# Mus musculus Cstf3, Cleavage stimulation factor subunit 3

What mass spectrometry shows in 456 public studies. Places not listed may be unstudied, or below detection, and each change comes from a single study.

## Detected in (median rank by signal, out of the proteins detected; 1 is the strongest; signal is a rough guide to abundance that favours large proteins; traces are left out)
embryo head | #550 of 7400 (1 study)
round spermatids | #680 of 6100 (2 studies, 610 to 750)
spinal cord stem cell cultures | #660 of 4900 (1 study)
spinal cord neural stem cells | #740 of 5400 (1 study)
pluripotent stem cells | #880 of 7000 (1 study)
activated B cells | #950 of 7800 (2 studies, 760 to 1100)
Th2 cells | #930 of 7200 (2 studies, 630 to 1200)
ML-1 cells | #970 of 7000 (1 study)
spermatocytes | #1000 of 7000 (1 study)
T cells | #950 of 5100 (4 studies, 820 to 1300)
B cells | #1000 of 6000 (3 studies, 520 to 1500)
spleen B cells | #1000 of 5900 (2 studies, 870 to 1200)
B16-F10 cells | #1200 of 7400 (1 study)
spermatogonia | #1100 of 5900 (2 studies, 1000 to 1200)
forebrain excitatory neurons | #1000 of 4700 (1 study)
LLC cells | #1100 of 5500 (1 study)
retinal progenitor cells | #1000 of 4700 (1 study)
blood progenitor cells | #1400 of 8300 (1 study)
lymph node T cells | #1300 of 7000 (1 study)
neocortex | #1100 of 5100 (1 study)
activated CD4+ T cells | #1100 of 4600 (2 studies, 870 to 1300)
cortical GFP-negative cells | #990 of 3900 (2 studies, 610 to 1400)
mini-oocytes | #1200 of 6000 (1 study)
B16 cells | #1200 of 5600 (1 study)
marginal zone B cells | #1200 of 4900 (1 study)
splenic marginal zone B cells | #1200 of 4900 (1 study)
podocytes | #1400 of 7400 (1 study)
naive CD8+ T cells | #1200 of 4700 (2 studies, 920 to 1400)
embryonic cerebral cortex | #1300 of 6200 (2 studies, 1300 to 1400)
MEF cells | #1200 of 5100 (1 study)
MH22a cells | #1400 of 6300 (1 study)
CD8+ T cells | #1500 of 6600 (13 studies, middle half 1200 to 1700)
preMegE bone marrow progenitors | #1200 of 4200 (1 study)
CD4+ T cells | #1500 of 6600 (8 studies, middle half 1300 to 1900)
MIN6 cells | #1700 of 8300 (1 study)
somites | #1700 of 7500 (1 study)
anterior presomitic mesoderm | #1700 of 7500 (1 study)
forebrain | #1700 of 7600 (1 study)
fibroblasts | #1600 of 6400 (2 studies, 1100 to 2000)
muscle stem cells | #1500 of 5900 (2 studies, 990 to 2000)
testis | #1400 of 5200 (9 studies, middle half 1200 to 1700)
posterior presomitic mesoderm | #1700 of 7400 (1 study)
head | #1500 of 5800 (1 study)
hepatoma cells | #1900 of 8600 (1 study)
thymus | #1800 of 7900 (2 studies)
embryo | #1500 of 5700 (1 study)
lung fibroblasts | #1700 of 7100 (1 study)
MutuDC cells | #1600 of 6400 (1 study)
preCFU-E bone marrow progenitors | #1400 of 4400 (1 study)
embryonic stem cells | #1400 of 4900 (26 studies, middle half 1100 to 1600)
cytotoxic T cells | #1700 of 6600 (5 studies, 1700 to 1900)
C2C12 cells | #1600 of 6100 (2 studies, 1500 to 1700)
mIMCD-3 cells | #1500 of 5100 (2 studies, 1300 to 1700)
blastocyst | #1400 of 4200 (3 studies, 1200 to 2000)
intestinal organoids | #1500 of 5300 (2 studies, 840 to 2200)
inhibitory forebrain neurons | #1300 of 3800 (1 study)
bone marrow pro/pre-B cells | #1400 of 4200 (1 study)
cortical cultures (Mus musculus with Human alphaherpesvirus 1) | #1400 of 4100 (1 study)
CGR8 cells | #1700 of 6000 (1 study)
neural progenitor cells | #1500 of 4600 (2 studies)
induced regulatory T cells | #1300 of 3800 (1 study)
activated splenocytes | #1500 of 5000 (1 study)
γδT17 cells | #1700 of 6100 (1 study)
leukemia stem cells | #1700 of 6100 (2 studies, 1500 to 1900)
immortalized macrophages | #1600 of 4900 (1 study)
cortical cultures | #1500 of 4200 (1 study)
BV-2 cells | #1800 of 6200 (3 studies, 1600 to 3300)
spinal cord macrophages | #2100 of 8400 (1 study)
microglia | #1800 of 6000 (9 studies, middle half 1600 to 2000)
colon epithelium (Mus musculus with Citrobacter rodentium) | #1800 of 6300 (1 study)
natural killer cells | #1600 of 4600 (2 studies, 1100 to 2100)
peritoneal exudate cells | #1600 of 4700 (1 study)
cardiac outflow tract | #1900 of 6200 (1 study)
E0771 cells | #1800 of 6000 (1 study)
neural stem cells | #1500 of 4000 (3 studies, 1200 to 1800)
LM3 cells | #1800 of 5800 (1 study)
NIH-3T3 cells | #1600 of 4900 (7 studies, 62 to 2400)
naive CD4+ T cells | #1400 of 3500 (4 studies, 1100 to 1900)
forepaw | #1400 of 3500 (1 study)
Ba/F3 cells | #1700 of 4900 (3 studies, 1400 to 1700)
preosteoclasts | #1800 of 5600 (1 study)
lung neutrophils | #1600 of 4200 (1 study)
colon epithelial cells | #1900 of 5800 (4 studies, 980 to 2100)
Neuro-2a cells | #2100 of 6900 (3 studies, 1800 to 2100)
gastruloids | #1800 of 5000 (1 study)
T-cell blasts | #1600 of 4100 (1 study)
ovary | #2100 of 6900 (2 studies, 1900 to 2200)
spleen T cells | #1400 of 3300 (1 study)
AML cells | #1900 of 5600 (1 study)
pre-B cells | #1400 of 3000 (2 studies, 1200 to 1600)
AML12 cells | #1900 of 5800 (2 studies, 1700 to 2100)
KP-1 cells | #1500 of 3600 (1 study)
bone marrow | #2200 of 7600 (2 studies)
pancreatic cancer organoids | #1800 of 5100 (1 study)
intestinal epithelial cells | #2200 of 7300 (1 study)
hematopoietic progenitor cells | #2100 of 6600 (1 study)
kidney glomerulus | #2500 of 8800 (1 study)
colon (Mus musculus with Citrobacter rodentium) | #1800 of 4700 (1 study)
N9 microglia | #2100 of 6300 (1 study)
cortical astrocytes | #2100 of 6500 (1 study)
NSC-34 cells | #2100 of 6300 (1 study)
bone marrow-derived macrophages | #2100 of 6200 (8 studies, middle half 1900 to 2800)
tail tendon | #1300 of 2300 (1 study)
alveolar macrophages | #1700 of 4000 (1 study)
primary myoblasts | #1900 of 5000 (2 studies, 1600 to 2300)
pancreatic epithelial cells | #2000 of 5400 (1 study)
embryonic fibroblasts | #2000 of 5500 (23 studies, middle half 1700 to 2400)
neuroblastoma tumor | #2500 of 8200 (2 studies, 2300 to 2700)
Pfa1 embryonic fibroblasts | #1400 of 2800 (1 study)
pancreatic islets | #2300 of 7200 (4 studies, 2000 to 2800)
kidney medullary cells | #1800 of 4200 (1 study)
muscle satellite cells | #1400 of 2700 (1 study)
spleen | #2200 of 6600 (11 studies, middle half 1900 to 2600)
hepatocytes | #2200 of 6600 (3 studies, 2100 to 2400)
RAW264.7 cells | #2000 of 5300 (3 studies, 1800 to 3100)
blood myeloid cells | #2200 of 6000 (1 study)
cortical neurons | #2100 of 5800 (6 studies, 1400 to 3000)
bone marrow inflammatory monocytes | #2300 of 6700 (1 study)
peritoneal mast cells | #1900 of 4700 (1 study)
IMG microglial cells | #2500 of 7700 (2 studies, 2300 to 2700)
iKras PDAC cells | #2000 of 5100 (1 study)
bEnd.3 cells | #2100 of 5300 (2 studies, 2000 to 2100)
nucleus accumbens | #2100 of 5400 (1 study)
Y1 cells | #1700 of 3400 (1 study)
glomeruli | #2900 of 9700 (1 study)
retina | #2000 of 4600 (8 studies, middle half 1700 to 2200)
blood basophils | #1800 of 3700 (1 study)
cortical neurons (Mus musculus with West Nile virus) | #2100 of 4800 (1 study)
lung tumor | #2100 of 5000 (2 studies, 1700 to 2500)
liver endothelial cells | #1900 of 4100 (1 study)
GT1-7 cells | #1900 of 4200 (1 study)
CT26 cells | #1400 of 2100 (1 study)
KPK cells | #1800 of 3700 (1 study)
cancer-associated fibroblasts | #2300 of 5500 (1 study)
bone marrow neutrophils | #1900 of 4000 (3 studies, 1200 to 2800)
lung adenocarcinoma cells | #2300 of 5500 (1 study)
fetal liver HSPCs | #1900 of 3800 (1 study)
small intestine | #2400 of 6000 (2 studies, 2200 to 2700)
skin fibroblasts | #2300 of 5400 (1 study)
Hoxb8 progenitor cells | #2200 of 4800 (1 study)
back skin | #1900 of 3600 (1 study)
astrocytes | #2600 of 6800 (2 studies, 2300 to 2900)
jejunum | #2300 of 5400 (3 studies, 1700 to 4000)
alveolar type 2 cells | #2000 of 3700 (1 study)
calvarial osteoblasts | #2200 of 4800 (1 study)
RAW264.7 cells (Mus musculus with Streptococcus suis) | #1700 of 2800 (1 study)
tenocytes | #2600 of 6200 (1 study)
CLU177 cells | #2100 of 4100 (1 study)
granulosa cells | #1900 of 3200 (1 study)
NCU10K cells | #2000 of 3600 (1 study)
glomerulus | #2600 of 6100 (3 studies, 2600 to 3600)
neural retina | #2700 of 6200 (2 studies, 2000 to 3300)
pancreatic cancer cells | #2900 of 7100 (1 study)
small cell lung cancer cells | #2600 of 5700 (1 study)
paw skin | #2800 of 6900 (2 studies, 2600 to 3100)
lens | #1900 of 3200 (1 study)
Th17 cells | #2300 of 4600 (2 studies, 1700 to 2900)
brain endothelial cells | #2600 of 5500 (3 studies, 2300 to 2600)
colon | #3000 of 7500 (5 studies, 2200 to 3600)
J774A.1 cells | #2700 of 5900 (1 study)
heart left ventricle | #2500 of 5100 (2 studies)
full-grown oocytes | #2300 of 4200 (1 study)
Hepa 1-6 cells | #2800 of 6100 (2 studies, 2300 to 3300)
cultured microglia | #3000 of 7000 (1 study)
thoracic aorta | #3200 of 7900 (1 study)
muscle | #2100 of 3500 (1 study)
dentate gyrus granule cell layer | #2200 of 3700 (1 study)
lineage-negative bone marrow cells | #2300 of 4000 (1 study)
kidney tubules | #2900 of 6100 (2 studies, 2800 to 2900)
lung | #3000 of 6500 (12 studies, middle half 2400 to 3600)
Pfa1 cells | #2400 of 4100 (1 study)
liver sinusoidal endothelial cells | #3000 of 6500 (1 study)
large intestine | #3200 of 7300 (1 study)
small intestine epithelium | #2500 of 4200 (2 studies, 2200 to 2800)
brain | #3100 of 6700 (20 studies, middle half 2700 to 3800)
bone marrow monocytes | #2500 of 4100 (1 study)
glomerular endothelial cells | #2500 of 4000 (1 study)
dorsal root ganglion | #3500 of 7900 (3 studies, 2400 to 3700)
nucleus pulposus | #2600 of 4300 (1 study)
macrophages | #2900 of 5500 (2 studies, 2700 to 3200)
striatum | #3200 of 6500 (3 studies, 2900 to 3300)
hippocampus | #3300 of 6700 (11 studies, middle half 2800 to 3800)
kidney | #3200 of 6600 (13 studies, middle half 3100 to 3900)
immortalized bone marrow-derived macrophages | #2900 of 5100 (3 studies, 1400 to 2900)
cortex | #3300 of 6700 (1 study)
BMA3.1A7 cells | #3000 of 5500 (1 study)
liver | #3200 of 6100 (36 studies, middle half 2600 to 3600)
stomach | #3600 of 7700 (3 studies, 3200 to 4000)
gonadal white adipocytes | #3600 of 7600 (1 study)
splenic red pulp macrophages | #3400 of 6400 (1 study)
cardiomyocytes | #3200 of 5800 (2 studies)
peritoneal macrophages | #3500 of 6800 (1 study)
hippocampal neurons | #3600 of 7300 (2 studies, 3300 to 4000)
ileum | #3400 of 6100 (1 study)
gastric epithelial cells | #2900 of 4400 (1 study)
thalamus | #4100 of 8800 (1 study)
proximal colon | #3400 of 5900 (1 study)
heart | #3100 of 4800 (9 studies, middle half 2600 to 3200)
distal colon | #3400 of 6000 (1 study)
midbrain | #3200 of 5100 (1 study)
primary hepatocytes | #3100 of 4900 (2 studies, 2800 to 3400)
intestine | #3900 of 7600 (3 studies, 1700 to 4600)
mast cells | #3600 of 6600 (1 study)
adipose tissue | #3600 of 6500 (1 study)
cerebral cortex | #3800 of 6900 (6 studies, 1100 to 3900)
skeletal muscle | #4000 of 7500 (2 studies, 3700 to 4300)
forearm bone | #3700 of 6400 (1 study)
pericytes | #3300 of 5000 (1 study)
pancreas | #4000 of 7400 (2 studies, 3900 to 4100)
primary neurons | #4500 of 9200 (1 study)
Paneth cells (Mus musculus with Salmonella enterica) | #3200 of 4600 (1 study)
dentate gyrus | #3300 of 4700 (1 study)
cerebellum | #3900 of 6600 (5 studies, 2200 to 4500)
femur | #3900 of 6200 (1 study)
pelvis | #4000 of 6100 (1 study)
diaphragm | #4000 of 6100 (1 study)
sciatic nerve | #4400 of 7100 (2 studies, 4100 to 4700)
gonadal adipose tissue | #4200 of 6400 (1 study)
brown adipose tissue | #4100 of 6100 (3 studies, 3700 to 5500)
hypothalamus | #4300 of 6700 (2 studies, 3800 to 4900)
prefrontal cortex | #4300 of 6300 (2 studies, 4200 to 4400)
spinal cord | #4600 of 6900 (1 study)
visceral adipose tissue | #5600 of 8700 (1 study)
subcutaneous adipose tissue | #5700 of 8700 (1 study)

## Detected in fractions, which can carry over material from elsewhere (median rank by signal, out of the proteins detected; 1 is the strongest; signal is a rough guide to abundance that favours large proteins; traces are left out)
C2C12 cells, nucleus | #250 of 5800 (1 study)
liver, nucleus | #220 of 2800 (1 study)
pluripotent stem cells, chromatin | #360 of 5600 (1 study)
pachytene/diplotene/diakinesis spermatocytes, chromatin | #240 of 2000 (1 study)
liver, pericentric heterochromatin | #250 of 2100 (1 study)
embryonic fibroblasts, chromatin gradient fraction 2 | #250 of 1900 (1 study)
embryonic stem cells, nuclear extract | #350 of 3200 (2 studies, 310 to 400)
embryonic fibroblasts, chromatin gradient fraction 3 | #200 of 990 (1 study)
embryonic fibroblasts, chromatin gradient fraction 4 | #290 of 1900 (1 study)
brain, pericentric heterochromatin | #380 of 2800 (1 study)
early differentiated embryonic stem cells, chromatin | #490 of 4200 (1 study)
brain, nucleus | #420 of 3100 (1 study)
embryonic stem cells, chromatin | #540 of 3300 (6 studies, 270 to 930)
epiblast stem cells, chromatin | #620 of 4000 (1 study)
brain endothelial cells, extracellular vesicles | #700 of 4900 (1 study)
embryonic stem cells, nucleus | #710 of 4200 (3 studies, 500 to 830)
stem cells, chromatin | #1300 of 4600 (1 study)
bone marrow, membranes | #2000 of 8500 (1 study)

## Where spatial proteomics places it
nucleus, non-chromatin | E14TG2a cells
nucleus | liver

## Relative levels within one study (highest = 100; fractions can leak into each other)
blastocyst 100, morula 43, 8-cell embryo 36, 4-cell embryo 29, down to late 1-cell embryo 21
microglia 100, cultured microglia 29, BV-2 cells 23
spleen 100, bone marrow 98, small intestine 81, large intestine 66, down to heart 23
paw skin 100, dorsal root ganglion 82, dorsal spinal cord 65, sciatic nerve 38
fractions of neural stem cells: nucleus 100, whole 23, cytosol 8

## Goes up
blastocysts from C57BL/6J female x PWK/PhJ male mice, cultured in vitro from 8-cell embryos vs full-grown oocytes of C57BL/6J female mice; blastocyst vs full-grown oocyte: quantified only in Blastocyst (n=2)
C2C12 mouse myoblast cells; Zbed6 knockout vs wild type: 1.6×
EpCAM+ colonic epithelial cells sorted from distal colon of C57BL/6 mice; wild-type C. rodentium-attached cells (6 dpi) vs uninfected: 1.4× (n=3)
EpCAM+ colonic epithelial cells sorted from distal colon of C57BL/6 mice; CRM12 C. rodentium-attached cells (6 dpi) vs uninfected: 1.3× (n=3)
CD11b-positive microglia isolated from cerebrum of mice; APP NL-G-F knock-in vs wild type, 12 months old: 1.9× (n=3)
oocyte-like cells (mini-oocytes) induced in culture from mouse embryonic stem cells vs fully grown oocytes collected from ovaries of mice; 4F mini-oocytes (day 21) vs in vivo fully grown oocytes: 3.7× (n=3)
oocyte-like cells (mini-oocytes) induced in culture from mouse embryonic stem cells vs fully grown oocytes collected from ovaries of mice; 8F mini-oocytes (day 21) vs in vivo fully grown oocytes: 2.6× (n=3)
primary hepatocytes isolated from liver of adult male C57BL/6NTac mice and 2D-cultured vs liver of adult male C57BL/6NTac mice; 24 h 2D culture of primary hepatocytes vs whole liver: quantified only in Cultured 24 h (n=8)

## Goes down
cytoplasmic fraction of bone marrow cells from INR leukemic mice co-cultured with bone marrow endothelial cells; Compound 27 Elovl1 inhibitor (5 days) vs vehicle: 1.9× (n=3)
membrane fraction of bone marrow cells from INR leukemic mice co-cultured with bone marrow endothelial cells; Compound 27 Elovl1 inhibitor (7 days) vs vehicle: 1.5× (n=3)
brain of C57BL/6J mice; 4 weeks vs 1 week of age: 1.7× (n=9)
neutrophils differentiated from mouse Hoxb8 cells for 4 days vs mouse Hoxb8 cell-derived progenitors, before differentiation; day 4 neutrophils vs day 0 progenitors, control cells: 4.2× (n=3)
immortalized bone-marrow-derived macrophages from mice; Pam3CSK4 priming then transfected Kdo2-lipid A vs untreated: 1.6× (n=3)
inguinal white adipose tissue of adult male C57BL/6J mice; high-fat diet-induced obesity vs chow-fed control: 1.7× (n=5)
kidney of C57BL/6J mice; 4 weeks vs 1 week of age: 1.8× (n=10)
cultured primary mouse mast cells; IgE and IL-4 vs untreated: 1.5× (n=4)
mouse NIH/3T3 fibroblasts; cycloheximide vs control: 1.7× (n=4)
oocytes isolated from mouse ovaries; postnatal day 15 vs day 10: 2.4× (n=6)
flow-sorted splenic CD4+ T cells from Plasmodium chabaudi-infected mice at day 6 of infection; activated (CD11a-positive) vs control (CD11a-negative) CD4+ T cells, in P2rx7 knockout mice: 1.8× (n=3)

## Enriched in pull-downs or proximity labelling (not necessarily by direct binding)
cerebral cortex of E18.5 mouse embryos; anti-Menin pull-down vs control IgG pull-down: 7.3× (n=2)
streptavidin pull-downs of EdU-labelled DNA-bound proteins from murine polyomavirus-infected C57 mouse embryonic fibroblasts; EdU pulse vs DMSO control, harvested immediately: 16× (n=5)
anti-FLAG pull-downs from nuclear lysates of mouse embryonic stem cells; Smarca5-FLAG pull-down vs untagged wild-type control pull-down: 2.5× (n=3)
chromatin immunoprecipitates from formaldehyde-crosslinked lung of C57BL/6N mice; BMAL1 pull-down vs IgG control, ZT7: quantified only in BMAL1 ZT7 (n=3)

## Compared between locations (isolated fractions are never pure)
Mus musculus; isolated brain endothelial cells vs full brain tissue: 3.7× higher (n=4)
fractions of E14 mouse embryonic stem cells; nuclear extract vs cytosolic fraction: 10× higher (n=2)
Mus musculus nuclear extract; kidney vs liver, ZT4: 4× lower (n=3)
Mus musculus nuclear extract; lung vs liver, ZT7: 1.6× lower (n=3)
mouse neural stem cells; nucleus vs whole cell input: 4.3× higher (n=4)
mouse neural stem cells; nucleus vs cytosol: 13× higher (n=4)
Mus musculus T-cell blasts; TIS vs parental cell lysate: 2.1× higher (n=3)
Mus musculus T-cell blasts; exosomes vs parental cell lysate: 2.4× higher (n=3)

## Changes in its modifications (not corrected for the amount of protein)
S2 phosphorylation (Q99LI7): mouse Ba/F3 pro-B cells expressing JAK2; JAK2 V617F vs wild-type JAK2, both untreated: quantified only in WT untreated (n=4)
S691 phosphorylation (Q99LI7): mouse Ba/F3 pro-B cells expressing JAK2; JAK2 V617F vs wild-type JAK2, both untreated: 5.1× lower (n=4)